Plasmodium falciparum PF3D7_0211500 GAF domain-related protein, putative

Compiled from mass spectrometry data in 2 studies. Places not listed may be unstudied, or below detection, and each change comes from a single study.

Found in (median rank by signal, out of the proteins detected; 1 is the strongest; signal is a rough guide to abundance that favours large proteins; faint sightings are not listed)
stage V gametocytes	no. 1400 of 2300 (1 study)
cultured cells	no. 2000 of 4100 (1 study)
gametocytes	no. 2200 of 4300 (1 study)